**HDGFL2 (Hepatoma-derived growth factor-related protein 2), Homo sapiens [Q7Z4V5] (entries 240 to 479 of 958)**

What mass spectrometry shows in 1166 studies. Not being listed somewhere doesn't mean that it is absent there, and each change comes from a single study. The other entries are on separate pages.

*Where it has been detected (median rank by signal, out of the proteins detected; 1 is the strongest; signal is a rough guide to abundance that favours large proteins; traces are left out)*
* HPAC cells — #1500 of 6100 (1 study)
* synovial fibroblasts — #1200 of 4100 (2 studies, 160 to 2300)
* LNCaP-abl cells — #850 of 1900 (1 study)
* Calu-3 cells (Homo sapiens with Severe acute respiratory syndrome coronavirus 2) — #1700 of 7400 (4 studies, 810 to 2100)
* PL-21 cells — #1500 of 5700 (1 study)
* PeTa cells — #1200 of 3700 (1 study)
* fibroblasts (Homo sapiens with human cytomegalovirus) — #1600 of 6600 (1 study)
* SUIT-2.028 cells — #820 of 1700 (1 study)
* urothelial cells (Homo sapiens with BK polyomavirus) — #1700 of 7500 (1 study)
* RD cells (Homo sapiens with Enterovirus A71) — #1000 of 2600 (1 study)
* cancer cell lines — #1700 of 6900 (2 studies, 1300 to 2000)
* A-498 cells — #1500 of 5300 (2 studies, 1100 to 1900)
* HCT116 cells — #1500 of 5400 (31 studies, middle half 1200 to 1700)
* bronchial epithelial cells (Homo sapiens with Severe acute respiratory syndrome-related coronavirus) — #1500 of 5400 (1 study)
* DLD-1 cells — #1400 of 4600 (7 studies, 1000 to 1800)
* OCI-AML2 cells — #1500 of 5200 (2 studies, 1400 to 1500)
* ACH-3P cells — #1000 of 2600 (1 study)
* T24 cells — #1300 of 4400 (4 studies, 820 to 1700)
* NCI-H1975 cells — #1500 of 5500 (2 studies, 1400 to 1600)
* SD-1 cells — #1500 of 5700 (1 study)
* C-28/I2 cells — #1200 of 3800 (1 study)
* SK-OV-3 cells — #1200 of 3400 (6 studies, 640 to 1600)
* brainstem organoids — #1100 of 3000 (1 study)
* pancreatic tumor — #1800 of 8200 (2 studies, 1500 to 2100)
* IMR-32 cells — #1100 of 3200 (1 study)
* HLE-B3 cells — #1400 of 4600 (1 study)
* skeletal muscle myotubes — #1200 of 3600 (1 study)
* KMS-34 cells — #1400 of 4700 (1 study)
* PC-3 cells — #1600 of 6000 (6 studies, 640 to 2300)
* differentiated neurons — #1200 of 3200 (1 study)
* tumor pericytes — #1500 of 5600 (1 study)
* HT-29 cells — #1800 of 7500 (5 studies, 890 to 2900)
* tonsil — #1400 of 5000 (1 study)
* intestine — #950 of 2200 (1 study)
* astrocytes — #1300 of 4000 (3 studies, 840 to 2200)
* LM3 cells — #1500 of 5300 (1 study)
* LP-1 cells — #1900 of 8100 (1 study)
* U251 cells — #1500 of 5400 (3 studies, 800 to 1800)
* glioma stem cells — #1700 of 7000 (3 studies, 1100 to 2400)
* spleen — #1200 of 3200 (1 study)
* SaOS-2 cells — #1700 of 7000 (1 study)
* HK-2 cells (Homo sapiens with Severe acute respiratory syndrome coronavirus 2) — #1400 of 4300 (1 study)
* MEG-01 cells — #1800 of 7300 (2 studies, 1300 to 2200)
* AGS cells — #1500 of 5300 (3 studies, 870 to 1500)
* AML cells — #1600 of 5800 (4 studies, 760 to 3600)
* iPSC-derived skeletal muscle cells — #710 of 1200 (1 study)
* KG-1 cells — #1600 of 6000 (1 study)
* SW1990 cells — #1800 of 7000 (1 study)
* low-grade serous ovarian carcinoma cell lines — #1500 of 5500 (1 study)
* Panc 10.05 cells — #1600 of 5500 (1 study)
* Ramos cells — #1400 of 4500 (5 studies, 490 to 2100)
* RH36 cells — #1400 of 4300 (1 study)
* A431 cells — #1900 of 8000 (2 studies, 1700 to 2100)
* MRC-5 cells — #1400 of 4700 (2 studies, 1300 to 1600)
* MCF10A cells — #1600 of 5600 (9 studies, middle half 1300 to 1800)
* HSC-6 cells — #1200 of 3200 (1 study)
* ALL-SIL cells — #1200 of 3300 (1 study)
* intrahepatic cholangiocarcinoma cell lines — #1100 of 2700 (1 study)
* peripheral blood leukemia cells — #1600 of 5600 (3 studies, 1400 to 1700)
* neuroblastoma cells — #1100 of 2700 (2 studies, 710 to 1500)
* bone marrow plasma cells — #1500 of 4900 (2 studies, 1400 to 1600)
* HaCaT cells — #1600 of 5800 (5 studies, 770 to 2300)
* COR-L24 cells — #2000 of 8500 (1 study)
* left ventricle — #1700 of 6200 (3 studies, 1400 to 3200)
* HEK293A cells — #1400 of 4400 (1 study)
* AC16 cells — #1700 of 6500 (2 studies, 1200 to 2300)
* dental pulp stem cells — #1400 of 4400 (1 study)
* umbilical cord blood — #1000 of 2200 (1 study)
* VCaP cells — #1700 of 6300 (2 studies, 760 to 2600)
* PC-3 and PC-3M cells — #1100 of 2600 (1 study)
* OV231 cells — #1800 of 7200 (1 study)
* A549-ACE2 cells (Homo sapiens with Severe acute respiratory syndrome-related coronavirus) — #1600 of 5700 (1 study)
* brain organoids (Homo sapiens with Oropouche virus) — #1600 of 5200 (1 study)
* SIG-M5 cells — #1700 of 5800 (1 study)
* BT-474 cells — #1700 of 5800 (4 studies, 630 to 2900)
* KARPAS-45 cells — #1300 of 3400 (1 study)
* bladder cancer cell lines — #1500 of 4900 (1 study)
* primary hepatocytes — #1600 of 5400 (2 studies, 1400 to 1800)
* breast cell lines — #1100 of 2300 (1 study)
* Ewing sarcoma cells — #1900 of 7300 (1 study)
* KYSE-270 cells — #2000 of 8300 (1 study)
* induced neurons — #1800 of 6700 (4 studies, 730 to 2500)
* CD34+ bone marrow cells — #1400 of 4100 (1 study)
* glioblastoma cells — #1600 of 5400 (4 studies, 770 to 2300)
* Panc-1 cells — #1700 of 5900 (7 studies, 1200 to 3500)
* 293T cells — #1600 of 5400 (2 studies, 1500 to 1700)
* LNCaP cells — #1700 of 6000 (7 studies, 800 to 2400)
* SQ20B cells — #1300 of 3200 (1 study)
* MDA-MB-231 cells — #1500 of 4600 (34 studies, middle half 1300 to 2200)
* bronchial epithelial cells (Homo sapiens with Severe acute respiratory syndrome coronavirus 2) — #1600 of 5400 (1 study)
* A549 cells — #1800 of 6500 (23 studies, middle half 1200 to 2300)
* LS174T cells — #1500 of 4700 (2 studies)
* EGI-1 cells — #1700 of 5800 (1 study)
* peripheral blood leukocytes — #1400 of 4100 (1 study)
* lung — #1600 of 5300 (6 studies, 200 to 2500)
* PEER cells — #1300 of 3400 (1 study)
* NT2-D1 cells — #1500 of 4800 (1 study)
* Huh7 cells (Homo sapiens with Severe acute respiratory syndrome coronavirus 2) — #1700 of 5900 (2 studies, 1600 to 1800)
* HMEC-1 cells — #1300 of 3300 (1 study)
* GAMG cells — #1900 of 7000 (2 studies, 1800 to 2000)
* KGN cells — #1400 of 4100 (3 studies, 1300 to 1800)
* prostate cancer cells — #2100 of 8400 (2 studies, 2000 to 2100)
* ChiPS4 cells — #1400 of 3900 (1 study)
* HEL92.1.7 cells — #1700 of 5800 (1 study)
* BT-20 cells — #1800 of 6000 (2 studies, 1000 to 2500)
* Calu-3 cells — #1900 of 7400 (2 studies, 1800 to 2100)
* A1847 cells — #1500 of 4400 (1 study)
* hematopoietic stem cells — #1300 of 3500 (1 study)
* DKFZ-BT66 cells — #1700 of 5700 (1 study)
* ventricular zone — #1200 of 2600 (1 study)
* HSB-2 cells — #1300 of 3300 (1 study)
* hippocampal graft (Homo sapiens with Mus musculus) — #2000 of 7600 (1 study)
* CD8+ T cells — #1100 of 2400 (2 studies, 810 to 1400)
* H441 cells — #2000 of 7600 (3 studies, 1800 to 2100)
* KM12 cells — #1700 of 5500 (2 studies, 1500 to 1800)
* brain endothelial cells — #2100 of 8500 (1 study)
* SiHa cells (Homo sapiens with Human papillomavirus type 16) — #1400 of 3900 (1 study)
* A375 cells — #1800 of 5900 (14 studies, middle half 1300 to 1900)
* iPSC-derived podocytes — #1300 of 3400 (1 study)
* RPE1 cells — #1400 of 3800 (4 studies, 820 to 2100)
* SW480 cells — #1900 of 6900 (7 studies, 1300 to 2800)
* K562 cells — #1800 of 6200 (19 studies, middle half 1300 to 2300)
* NCI-H292 cells — #1800 of 6000 (1 study)
* gastric cancer cell lines — #2000 of 7500 (1 study)
* T cells — #1400 of 3700 (7 studies, 790 to 2000)
* RPMI-8226 cells — #1800 of 6200 (2 studies, 1600 to 2000)
* kidney endothelial cells — #2100 of 8500 (1 study)
* ECRF24 cells — #1300 of 3300 (1 study)
* PLB-985 cells — #1800 of 5900 (1 study)
* Huh1 cells — #1800 of 5900 (2 studies, 1600 to 1900)
* VL-17A cells — #1800 of 6100 (1 study)
* OV81.2 cells — #2000 of 7200 (1 study)
* QBI-293 cells — #2000 of 7000 (1 study)
* HGEK-16 gingival keratinocytes — #1300 of 3100 (1 study)
* SET-2 cells — #1800 of 5900 (1 study)
* lung endothelial cells — #2200 of 8500 (1 study)
* HSMM-C3 cells — #1500 of 4100 (1 study)
* SW48 cells — #1400 of 3400 (1 study)
* SK-MEL-2 cells — #1900 of 6600 (1 study)
* myocardium — #1800 of 6000 (1 study)
* brain microvascular endothelial cells — #1600 of 4900 (5 studies, 1100 to 2000)
* HepG2 cells — #1800 of 5800 (21 studies, middle half 1400 to 2200)
* CD8+ T cell clones — #1300 of 2800 (1 study)
* SCC61 cells — #1400 of 3300 (1 study)
* Caco-2 cells — #1700 of 5200 (5 studies, 1600 to 2000)
* A549-hACE2 cells (Homo sapiens with Severe acute respiratory syndrome coronavirus 2) — #2000 of 6700 (1 study)
* P12-ICHIKAWA cells — #1400 of 3300 (1 study)
* dermal lymphatic endothelial cells — #1600 of 4600 (1 study)
* ARPE-19 cells — #1900 of 6600 (2 studies, 1100 to 2700)
* HUVEC — #1900 of 6300 (6 studies, 870 to 3900)
* HEK293T cells (Homo sapiens with Severe acute respiratory syndrome coronavirus 2) — #1700 of 5200 (1 study)
* PANC-1 and stellate cell co-culture — #1100 of 2200 (1 study)
* LM2 cells — #2100 of 7400 (1 study)
* A549-hACE2 cells — #2000 of 6700 (1 study)
* cancer-associated fibroblasts — #2000 of 6700 (2 studies, 1800 to 2100)
* coronary artery smooth muscle cells — #1400 of 3600 (2 studies, 1200 to 1700)
* SU.86.86 cells — #2100 of 7900 (1 study)
* peripheral blood AML blasts — #1800 of 5500 (1 study)
* epithelial cells — #1300 of 2900 (1 study)
* BxPC-3 cells — #1400 of 3300 (3 studies)
* adipose-derived stem cells — #1300 of 3100 (1 study)
* Patu-T cells — #1300 of 2800 (1 study)
* liver sinusoidal endothelial cells — #2000 of 6800 (1 study)
* HPNE cells — #1700 of 4900 (1 study)
* prefrontal cortex — #2300 of 8500 (1 study)
* LOUCY cells — #1500 of 3600 (1 study)
* trophoblast stem cells — #1800 of 5200 (2 studies, 1500 to 2100)
* EBC-1 cells — #1700 of 5000 (2 studies, 1200 to 2300)
* 2102Ep cells — #1400 of 3200 (1 study)
* pancreas — #1900 of 6200 (3 studies, 1000 to 2800)
* nasal epithelium ALI culture — #1600 of 4300 (1 study)
* BLM cells — #2200 of 7700 (1 study)
* A431/CCKBR cells — #1500 of 3500 (1 study)
* MCF-7 cells — #1800 of 5000 (25 studies, middle half 1400 to 2300)
* KURAMOCHI cells — #1800 of 5100 (1 study)
* Caki-2 cells — #1400 of 3300 (1 study)
* NCI-H1568 cells — #2100 of 7200 (1 study)
* cardiac endothelial cells — #2300 of 8400 (1 study)
* JSQ-3 cells — #1400 of 3300 (1 study)
* brown adipocytes — #1400 of 3100 (1 study)
* blood outgrowth endothelial cells — #2300 of 8300 (1 study)
* podocytes — #1300 of 2700 (2 studies, 1100 to 1500)
* SK-MEL-28 cells — #2100 of 7000 (2 studies, 1900 to 2300)
* THP-1 cells — #1800 of 5100 (15 studies, middle half 1200 to 2500)
* bone marrow mesenchymal progenitor cells — #1500 of 3500 (1 study)
* LS180 cells — #2600 of 11000 (1 study)
* AsPC-1 cells — #1600 of 4000 (3 studies, 1600 to 2100)
* skin tumor — #2000 of 6500 (1 study)
* retinal pigment epithelium — #2100 of 7100 (1 study)
* HGEK-16 gingival keratinocytes (Homo sapiens with Aggregatibacter aphrophilus) — #1500 of 3300 (1 study)
* PEO1 cells — #2000 of 6300 (1 study)
* THP-1 cells (Homo sapiens with Mycobacterium marinum) — #1400 of 3100 (1 study)
* NCI-H23 cells — #1900 of 5400 (2 studies, 1100 to 2600)
* A549 cells (Homo sapiens with Severe acute respiratory syndrome coronavirus 2) — #1700 of 4500 (3 studies, 1700 to 1800)
* Caco-2 cells (Homo sapiens with Severe acute respiratory syndrome coronavirus 2) — #1800 of 5100 (4 studies, 1400 to 2100)
* iPSC-derived midbrain dopaminergic neurons — #2100 of 6800 (2 studies, 1300 to 2900)
* CD8+ CAR-T cells — #2000 of 6400 (1 study)
* breast tumor — #1700 of 4600 (5 studies, 1500 to 2400)
* myotubes — #1800 of 4800 (1 study)
* HGEK-16 gingival keratinocytes (Homo sapiens with Aggregatibacter aphrophilus with Aggregatibacter actinomycetemcomitans) — #1500 of 3300 (1 study)
* liver endothelial cells — #2300 of 8400 (1 study)
* cholangiocytes — #2200 of 7500 (1 study)
* lymph node perfusate — #980 of 1500 (1 study)
* U2OS cells — #1800 of 5000 (19 studies, middle half 1400 to 2000)
* patient-derived tumoroids — #2100 of 6600 (1 study)
* HGEK-16 gingival keratinocytes (Homo sapiens with Aggregatibacter actinomycetemcomitans) — #1500 of 3300 (1 study)
* low-grade serous ovarian cancer cells — #1500 of 3400 (1 study)
* pleura — #1900 of 5500 (1 study)
* CD4+ CAR-T cells — #1800 of 5100 (1 study)
* 3D bone model — #1500 of 3300 (1 study)
* SW1463 cells — #2400 of 8600 (1 study)
* giant cell tumor of bone cells — #2200 of 7000 (1 study)
* HD-MB03 cells — #1700 of 4300 (2 studies, 1400 to 2000)
* bronchial epithelial cells — #1800 of 4600 (2 studies, 1400 to 2200)
* iPSC-derived astrocytes — #2200 of 6800 (4 studies, 810 to 3100)
* 1321N1 cells — #2700 of 11000 (1 study)
* Ewing sarcoma xenograft tumors (Homo sapiens with Mus musculus) — #2000 of 5600 (1 study)
* placenta barrier model — #2200 of 7000 (1 study)
* nasal epithelium ALI culture (Homo sapiens with Severe acute respiratory syndrome coronavirus 2) — #1700 of 4300 (1 study)
* vertebra bone marrow — #1900 of 5400 (1 study)
* SUIT-2 cells — #1300 of 2500 (1 study)
* synovial membrane — #2200 of 7000 (1 study)
* glomerulus — #1400 of 2900 (2 studies, 1100 to 1800)
* retina — #1700 of 4100 (2 studies, 210 to 3200)
* RKO cells — #2100 of 6500 (6 studies, 1400 to 3600)
* HFFF-TERT fibroblasts (Homo sapiens with human cytomegalovirus) — #2000 of 5800 (1 study)
* meibomian gland carcinoma cells — #1600 of 3800 (1 study)
* exocrine pancreas — #2000 of 5800 (2 studies, 1700 to 2400)
* RPTEC/TERT1 cells — #1500 of 3300 (2 studies, 1400 to 1600)
* T47D cells — #1800 of 4800 (7 studies, 550 to 2800)
* MDA-MB-436 cells — #1100 of 1600 (1 study)
* LX-2 cells — #2300 of 7300 (2 studies, 1500 to 3000)
* valve interstitial cells — #2300 of 7600 (1 study)
* colon organoids — #1900 of 4800 (2 studies, 1200 to 2500)
* hTERT-BJ-5ta fibroblasts — #1300 of 2300 (1 study)
* THP-1 macrophages — #1800 of 4800 (9 studies, middle half 1600 to 2200)
* aortic endothelial cells — #2100 of 6100 (2 studies, 1900 to 2300)
* H1944 cells — #1400 of 2700 (1 study)
* high-grade glioma — #1800 of 4600 (1 study)
* medulloblastoma — #2400 of 7700 (2 studies, 1100 to 3700)